## Sushi repeat containing protein X-linked (SRPX) in Equus caballus [A0A3Q2IBR6]

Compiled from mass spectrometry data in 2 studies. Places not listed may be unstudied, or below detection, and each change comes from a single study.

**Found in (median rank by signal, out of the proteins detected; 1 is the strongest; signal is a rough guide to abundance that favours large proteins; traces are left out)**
  articular cartilage: #150 of 3000 (1 study)
  common digital extensor tendon: #960 of 3800 (1 study)
  deep digital flexor tendon: #1000 of 3900 (1 study)
  superficial digital flexor tendon: #1400 of 4600 (1 study)

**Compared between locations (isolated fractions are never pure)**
  Equus caballus | superficial digital flexor tendon vs common digital extensor tendon | 1.5-fold lower (n=19)